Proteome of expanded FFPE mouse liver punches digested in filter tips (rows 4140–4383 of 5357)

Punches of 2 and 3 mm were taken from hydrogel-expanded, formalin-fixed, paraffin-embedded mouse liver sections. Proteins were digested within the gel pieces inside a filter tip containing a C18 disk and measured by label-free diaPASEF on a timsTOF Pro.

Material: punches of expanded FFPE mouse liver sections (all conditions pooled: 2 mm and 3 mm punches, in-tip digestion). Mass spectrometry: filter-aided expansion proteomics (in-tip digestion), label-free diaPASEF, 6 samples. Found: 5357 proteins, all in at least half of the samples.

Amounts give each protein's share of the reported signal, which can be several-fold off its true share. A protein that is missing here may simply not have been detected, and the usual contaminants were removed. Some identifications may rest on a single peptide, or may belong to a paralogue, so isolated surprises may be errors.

{"rank": 4140, "gene name": "Mast3", "abundance (ppm)": 15}
{"rank": 4141, "gene name": "Zfand2b", "abundance (ppm)": 15}
{"rank": 4142, "gene name": "Nt5dc1", "abundance (ppm)": 15}
{"rank": 4143, "gene name": "B3gat3", "abundance (ppm)": 15}
{"rank": 4144, "gene name": "Dph1", "abundance (ppm)": 15}
{"rank": 4145, "gene name": "Tppp", "abundance (ppm)": 15}
{"rank": 4146, "gene name": "Mief1", "abundance (ppm)": 15}
{"rank": 4147, "gene name": "Ttpal", "abundance (ppm)": 15}
{"rank": 4148, "gene name": "Saysd1", "abundance (ppm)": 15}
{"rank": 4149, "gene name": "Exosc7", "abundance (ppm)": 15}
{"rank": 4150, "gene name": "Mtrf1l", "abundance (ppm)": 15}
{"rank": 4151, "gene name": "Inpp5d", "abundance (ppm)": 15}
{"rank": 4152, "gene name": "Dab2", "abundance (ppm)": 15}
{"rank": 4153, "gene name": "Cpsf2", "abundance (ppm)": 15}
{"rank": 4154, "gene name": "Cdc23", "abundance (ppm)": 15}
{"rank": 4155, "gene name": "Opa3", "abundance (ppm)": 15}
{"rank": 4156, "gene name": "Dolpp1", "abundance (ppm)": 15}
{"rank": 4157, "gene name": "Ctif", "abundance (ppm)": 15}
{"rank": 4158, "gene name": "Gatm", "abundance (ppm)": 15}
{"rank": 4159, "gene name": "Rpp38", "abundance (ppm)": 15}
{"rank": 4160, "gene name": "Mindy3", "abundance (ppm)": 15}
{"rank": 4161, "gene name": "Rhbg", "abundance (ppm)": 15}
{"rank": 4162, "gene name": "Hnf1a", "abundance (ppm)": 15}
{"rank": 4163, "gene name": "Cdk2ap1", "abundance (ppm)": 15}
{"rank": 4164, "gene name": "Traf6", "abundance (ppm)": 15}
{"rank": 4165, "gene name": "Higd1a", "abundance (ppm)": 15}
{"rank": 4166, "gene name": "Tiam2", "abundance (ppm)": 15}
{"rank": 4167, "gene name": "Dus2", "abundance (ppm)": 15}
{"rank": 4168, "gene name": "Clcn2", "abundance (ppm)": 15}
{"rank": 4169, "gene name": "Rfc4", "abundance (ppm)": 15}
{"rank": 4170, "gene name": "Asap1", "abundance (ppm)": 15}
{"rank": 4171, "gene name": "Slc25a35", "abundance (ppm)": 15}
{"rank": 4172, "gene name": "Lyrm7", "abundance (ppm)": 15}
{"rank": 4173, "gene name": "Brap", "abundance (ppm)": 15}
{"rank": 4174, "gene name": "Exosc10", "abundance (ppm)": 15}
{"rank": 4175, "gene name": "Ptbp2", "abundance (ppm)": 15}
{"rank": 4176, "gene name": "Atg4b", "abundance (ppm)": 15}
{"rank": 4177, "gene name": "Notch2", "abundance (ppm)": 15}
{"rank": 4178, "gene name": "Tram2", "abundance (ppm)": 15}
{"rank": 4179, "gene name": "Nr2c2ap", "abundance (ppm)": 15}
{"rank": 4180, "gene name": "Cdk9", "abundance (ppm)": 15}
{"rank": 4181, "gene name": "Cox20", "abundance (ppm)": 15}
{"rank": 4182, "gene name": "Cpeb4", "abundance (ppm)": 15}
{"rank": 4183, "gene name": "Wbp11", "abundance (ppm)": 15}
{"rank": 4184, "gene name": "Fam20b", "abundance (ppm)": 15}
{"rank": 4185, "gene name": "Avl9", "abundance (ppm)": 15}
{"rank": 4186, "gene name": "Lamtor5", "abundance (ppm)": 15}
{"rank": 4187, "gene name": "Ino80d", "abundance (ppm)": 15}
{"rank": 4188, "gene name": "Noc2l", "abundance (ppm)": 15}
{"rank": 4189, "gene name": "Utp6", "abundance (ppm)": 15}
{"rank": 4190, "gene name": "Fen1", "abundance (ppm)": 15}
{"rank": 4191, "gene name": "Alg11", "abundance (ppm)": 15}
{"rank": 4192, "gene name": "Pfkp", "abundance (ppm)": 15}
{"rank": 4193, "gene name": "Rpia", "abundance (ppm)": 15}
{"rank": 4194, "gene name": "Mapkapk5", "abundance (ppm)": 15}
{"rank": 4195, "gene name": "Psmg3", "abundance (ppm)": 15}
{"rank": 4196, "gene name": "Ldlrap1", "abundance (ppm)": 15}
{"rank": 4197, "gene name": "Sgpp1", "abundance (ppm)": 15}
{"rank": 4198, "gene name": "Nt5dc3", "abundance (ppm)": 14}
{"rank": 4199, "gene name": "Sidt2", "abundance (ppm)": 14}
{"rank": 4200, "gene name": "Map4k5", "abundance (ppm)": 14}
{"rank": 4201, "gene name": "Pank3", "abundance (ppm)": 14}
{"rank": 4202, "gene name": "Exosc1", "abundance (ppm)": 14}
{"rank": 4203, "gene name": "Khdc4", "abundance (ppm)": 14}
{"rank": 4204, "gene name": "Ikbke", "abundance (ppm)": 14}
{"rank": 4205, "gene name": "Tmem63a", "abundance (ppm)": 14}
{"rank": 4206, "gene name": "Kif2a", "abundance (ppm)": 14}
{"rank": 4207, "gene name": "Brat1", "abundance (ppm)": 14}
{"rank": 4208, "gene name": "Ltf", "abundance (ppm)": 14}
{"rank": 4209, "gene name": "Lsm14a", "abundance (ppm)": 14}
{"rank": 4210, "gene name": "Git1", "abundance (ppm)": 14}
{"rank": 4211, "gene name": "Vipas39", "abundance (ppm)": 14}
{"rank": 4212, "gene name": "Cmtm4", "abundance (ppm)": 14}
{"rank": 4213, "gene name": "Npr1", "abundance (ppm)": 14}
{"rank": 4214, "gene name": "Dnajc30", "abundance (ppm)": 14}
{"rank": 4215, "gene name": "Tgoln1", "abundance (ppm)": 14}
{"rank": 4216, "gene name": "Ppfibp1", "abundance (ppm)": 14}
{"rank": 4217, "gene name": "Ranbp9", "abundance (ppm)": 14}
{"rank": 4218, "gene name": "Marcks", "abundance (ppm)": 14}
{"rank": 4219, "gene name": "Polr2c", "abundance (ppm)": 14}
{"rank": 4220, "gene name": "Ifit3", "abundance (ppm)": 14}
{"rank": 4221, "gene name": "Nelfa", "abundance (ppm)": 14}
{"rank": 4222, "gene name": "Il1rap", "abundance (ppm)": 14}
{"rank": 4223, "gene name": "Pard6b", "abundance (ppm)": 14}
{"rank": 4224, "gene name": "Mrpl30", "abundance (ppm)": 14}
{"rank": 4225, "gene name": "Pdcd11", "abundance (ppm)": 14}
{"rank": 4226, "gene name": "Rps6kb1", "abundance (ppm)": 14}
{"rank": 4227, "gene name": "Cgrrf1", "abundance (ppm)": 14}
{"rank": 4228, "gene name": "Ctcf", "abundance (ppm)": 14}
{"rank": 4229, "gene name": "Fmr1", "abundance (ppm)": 14}
{"rank": 4230, "gene name": "Tmem260", "abundance (ppm)": 14}
{"rank": 4231, "gene name": "Ubfd1", "abundance (ppm)": 14}
{"rank": 4232, "gene name": "Crygn", "abundance (ppm)": 14}
{"rank": 4233, "gene name": "Nup50", "abundance (ppm)": 14}
{"rank": 4234, "gene name": "Trim2", "abundance (ppm)": 14}
{"rank": 4235, "gene name": "Casp9", "abundance (ppm)": 14}
{"rank": 4236, "gene name": "Nol10", "abundance (ppm)": 14}
{"rank": 4237, "gene name": "Tor1b", "abundance (ppm)": 14}
{"rank": 4238, "gene name": "Nup107", "abundance (ppm)": 14}
{"rank": 4239, "gene name": "Lsm14b", "abundance (ppm)": 14}
{"rank": 4240, "gene name": "Usp16", "abundance (ppm)": 14}
{"rank": 4241, "gene name": "Rasgrp2", "abundance (ppm)": 14}
{"rank": 4242, "gene name": "Thnsl1", "abundance (ppm)": 14}
{"rank": 4243, "gene name": "Adgrf5", "abundance (ppm)": 14}
{"rank": 4244, "gene name": "Uros", "abundance (ppm)": 14}
{"rank": 4245, "gene name": "Stard4", "abundance (ppm)": 14}
{"rank": 4246, "gene name": "Anks1a", "abundance (ppm)": 14}
{"rank": 4247, "gene name": "Hgh1", "abundance (ppm)": 14}
{"rank": 4248, "gene name": "Eif1", "abundance (ppm)": 14}
{"rank": 4249, "gene name": "Atrx", "abundance (ppm)": 14}
{"rank": 4250, "gene name": "Bcr", "abundance (ppm)": 14}
{"rank": 4251, "gene name": "Pros1", "abundance (ppm)": 14}
{"rank": 4252, "gene name": "Ggh", "abundance (ppm)": 14}
{"rank": 4253, "gene name": "Ormdl3", "abundance (ppm)": 14}
{"rank": 4254, "gene name": "Bnip3", "abundance (ppm)": 14}
{"rank": 4255, "gene name": "Spast", "abundance (ppm)": 14}
{"rank": 4256, "gene name": "Pycr2", "abundance (ppm)": 14}
{"rank": 4257, "gene name": "Trim41", "abundance (ppm)": 14}
{"rank": 4258, "gene name": "C1ra", "abundance (ppm)": 14}
{"rank": 4259, "gene name": "Romo1", "abundance (ppm)": 14}
{"rank": 4260, "gene name": "Nid1", "abundance (ppm)": 14}
{"rank": 4261, "gene name": "Phlda1", "abundance (ppm)": 14}
{"rank": 4262, "gene name": "Fam3c", "abundance (ppm)": 14}
{"rank": 4263, "gene name": "Ube2q1", "abundance (ppm)": 14}
{"rank": 4264, "gene name": "Ebna1bp2", "abundance (ppm)": 14}
{"rank": 4265, "gene name": "Ralgapa2", "abundance (ppm)": 14}
{"rank": 4266, "gene name": "Man1b1", "abundance (ppm)": 14}
{"rank": 4267, "gene name": "Slc44a2", "abundance (ppm)": 14}
{"rank": 4268, "gene name": "Nthl1", "abundance (ppm)": 14}
{"rank": 4269, "gene name": "Cbfb", "abundance (ppm)": 14}
{"rank": 4270, "gene name": "Ergic2", "abundance (ppm)": 14}
{"rank": 4271, "gene name": "Tp53bp2", "abundance (ppm)": 14}
{"rank": 4272, "gene name": "Trmt61a", "abundance (ppm)": 14}
{"rank": 4273, "gene name": "Dbr1", "abundance (ppm)": 14}
{"rank": 4274, "gene name": "Srek1", "abundance (ppm)": 14}
{"rank": 4275, "gene name": "Ptcd1", "abundance (ppm)": 14}
{"rank": 4276, "gene name": "Fbxl8", "abundance (ppm)": 14}
{"rank": 4277, "gene name": "Sin3a", "abundance (ppm)": 14}
{"rank": 4278, "gene name": "Prrc2a", "abundance (ppm)": 14}
{"rank": 4279, "gene name": "Cox17", "abundance (ppm)": 14}
{"rank": 4280, "gene name": "Rrm1", "abundance (ppm)": 14}
{"rank": 4281, "gene name": "Wdr45b", "abundance (ppm)": 14}
{"rank": 4282, "gene name": "Msh2", "abundance (ppm)": 14}
{"rank": 4283, "gene name": "Mcrip2", "abundance (ppm)": 14}
{"rank": 4284, "gene name": "Capn7", "abundance (ppm)": 14}
{"rank": 4285, "gene name": "Dnajc8", "abundance (ppm)": 14}
{"rank": 4286, "gene name": "Bola3", "abundance (ppm)": 14}
{"rank": 4287, "gene name": "Tacc1", "abundance (ppm)": 14}
{"rank": 4288, "gene name": "Arl5a", "abundance (ppm)": 14}
{"rank": 4289, "gene name": "Ankle2", "abundance (ppm)": 14}
{"rank": 4290, "gene name": "Cemip2", "abundance (ppm)": 14}
{"rank": 4291, "gene name": "Tut1", "abundance (ppm)": 14}
{"rank": 4292, "gene name": "Commd8", "abundance (ppm)": 14}
{"rank": 4293, "gene name": "Anapc7", "abundance (ppm)": 14}
{"rank": 4294, "gene name": "Col7a1", "abundance (ppm)": 14}
{"rank": 4295, "gene name": "Atg16l1", "abundance (ppm)": 14}
{"rank": 4296, "gene name": "Ttc19", "abundance (ppm)": 14}
{"rank": 4297, "gene name": "Ccdc43", "abundance (ppm)": 14}
{"rank": 4298, "gene name": "Gnl3l", "abundance (ppm)": 14}
{"rank": 4299, "gene name": "Crnkl1", "abundance (ppm)": 14}
{"rank": 4300, "gene name": "Nipbl", "abundance (ppm)": 14}
{"rank": 4301, "gene name": "D2hgdh", "abundance (ppm)": 14}
{"rank": 4302, "gene name": "Trip4", "abundance (ppm)": 14}
{"rank": 4303, "gene name": "Cog3", "abundance (ppm)": 13}
{"rank": 4304, "gene name": "Trmt5", "abundance (ppm)": 13}
{"rank": 4305, "gene name": "Vbp1", "abundance (ppm)": 13}
{"rank": 4306, "gene name": "Trmt11", "abundance (ppm)": 13}
{"rank": 4307, "gene name": "Abcc9", "abundance (ppm)": 13}
{"rank": 4308, "gene name": "Mff", "abundance (ppm)": 13}
{"rank": 4309, "gene name": "Vangl1", "abundance (ppm)": 13}
{"rank": 4310, "gene name": "Exosc3", "abundance (ppm)": 13}
{"rank": 4311, "gene name": "Ctdp1", "abundance (ppm)": 13}
{"rank": 4312, "gene name": "Rpl37", "abundance (ppm)": 13}
{"rank": 4313, "gene name": "Mta3", "abundance (ppm)": 13}
{"rank": 4314, "gene name": "Gpr180", "abundance (ppm)": 13}
{"rank": 4315, "gene name": "Itgb3", "abundance (ppm)": 13}
{"rank": 4316, "gene name": "Vps37b", "abundance (ppm)": 13}
{"rank": 4317, "gene name": "Lipt2", "abundance (ppm)": 13}
{"rank": 4318, "gene name": "Zc3hc1", "abundance (ppm)": 13}
{"rank": 4319, "gene name": "Irf2bp1", "abundance (ppm)": 13}
{"rank": 4320, "gene name": "Pomt2", "abundance (ppm)": 13}
{"rank": 4321, "gene name": "Epb41l4b", "abundance (ppm)": 13}
{"rank": 4322, "gene name": "Cpeb2", "abundance (ppm)": 13}
{"rank": 4323, "gene name": "Sipa1", "abundance (ppm)": 13}
{"rank": 4324, "gene name": "Nup37", "abundance (ppm)": 13}
{"rank": 4325, "gene name": "Scyl3", "abundance (ppm)": 13}
{"rank": 4326, "gene name": "Mrpl55", "abundance (ppm)": 13}
{"rank": 4327, "gene name": "Ifit1", "abundance (ppm)": 13}
{"rank": 4328, "gene name": "Ubl7", "abundance (ppm)": 13}
{"rank": 4329, "gene name": "Ccdc134", "abundance (ppm)": 13}
{"rank": 4330, "gene name": "Gbp2", "abundance (ppm)": 13}
{"rank": 4331, "gene name": "Scap", "abundance (ppm)": 13}
{"rank": 4332, "gene name": "Pde4c", "abundance (ppm)": 13}
{"rank": 4333, "gene name": "Pals1", "abundance (ppm)": 13}
{"rank": 4334, "gene name": "Dennd6a", "abundance (ppm)": 13}
{"rank": 4335, "gene name": "Hexim1", "abundance (ppm)": 13}
{"rank": 4336, "gene name": "Top3b", "abundance (ppm)": 13}
{"rank": 4337, "gene name": "Rps6kc1", "abundance (ppm)": 13}
{"rank": 4338, "gene name": "Paf1", "abundance (ppm)": 13}
{"rank": 4339, "gene name": "Ranbp3", "abundance (ppm)": 13}
{"rank": 4340, "gene name": "Mto1", "abundance (ppm)": 13}
{"rank": 4341, "gene name": "Degs1", "abundance (ppm)": 13}
{"rank": 4342, "gene name": "Ints5", "abundance (ppm)": 13}
{"rank": 4343, "gene name": "Tlk1", "abundance (ppm)": 13}
{"rank": 4344, "gene name": "Rassf8", "abundance (ppm)": 13}
{"rank": 4345, "gene name": "Samd9l", "abundance (ppm)": 13}
{"rank": 4346, "gene name": "Masp1", "abundance (ppm)": 13}
{"rank": 4347, "gene name": "Cyth1", "abundance (ppm)": 13}
{"rank": 4348, "gene name": "Xiap", "abundance (ppm)": 13}
{"rank": 4349, "gene name": "Depdc7", "abundance (ppm)": 13}
{"rank": 4350, "gene name": "Retreg2", "abundance (ppm)": 13}
{"rank": 4351, "gene name": "Cbl", "abundance (ppm)": 13}
{"rank": 4352, "gene name": "Parn", "abundance (ppm)": 13}
{"rank": 4353, "gene name": "Map2k6", "abundance (ppm)": 13}
{"rank": 4354, "gene name": "Ddhd1", "abundance (ppm)": 13}
{"rank": 4355, "gene name": "Mtmr1", "abundance (ppm)": 13}
{"rank": 4356, "gene name": "Rpap1", "abundance (ppm)": 13}
{"rank": 4357, "gene name": "Rapgef4", "abundance (ppm)": 13}
{"rank": 4358, "gene name": "Hook1", "abundance (ppm)": 13}
{"rank": 4359, "gene name": "Bmp2k", "abundance (ppm)": 13}
{"rank": 4360, "gene name": "Usp40", "abundance (ppm)": 13}
{"rank": 4361, "gene name": "Ctu1", "abundance (ppm)": 13}
{"rank": 4362, "gene name": "Fadd", "abundance (ppm)": 13}
{"rank": 4363, "gene name": "Lipc", "abundance (ppm)": 13}
{"rank": 4364, "gene name": "Rabep2", "abundance (ppm)": 13}
{"rank": 4365, "gene name": "Wdr77", "abundance (ppm)": 13}
{"rank": 4366, "gene name": "Stag2", "abundance (ppm)": 13}
{"rank": 4367, "gene name": "Atpaf1", "abundance (ppm)": 13}
{"rank": 4368, "gene name": "Dynlrb1", "abundance (ppm)": 13}
{"rank": 4369, "gene name": "Fntb", "abundance (ppm)": 13}
{"rank": 4370, "gene name": "Rfc1", "abundance (ppm)": 13}
{"rank": 4371, "gene name": "Ganc", "abundance (ppm)": 13}
{"rank": 4372, "gene name": "Arhgef5", "abundance (ppm)": 13}
{"rank": 4373, "gene name": "Map3k2", "abundance (ppm)": 13}
{"rank": 4374, "gene name": "Cyhr1", "abundance (ppm)": 13}
{"rank": 4375, "gene name": "Qrich1", "abundance (ppm)": 13}
{"rank": 4376, "gene name": "Bag5", "abundance (ppm)": 13}
{"rank": 4377, "gene name": "Usp25", "abundance (ppm)": 13}
{"rank": 4378, "gene name": "Mrps10", "abundance (ppm)": 13}
{"rank": 4379, "gene name": "Uck1", "abundance (ppm)": 13}
{"rank": 4380, "gene name": "Lig3", "abundance (ppm)": 13}
{"rank": 4381, "gene name": "Tbcc", "abundance (ppm)": 13}
{"rank": 4382, "gene name": "Cdc42ep1", "abundance (ppm)": 13}
{"rank": 4383, "gene name": "Usp33", "abundance (ppm)": 13}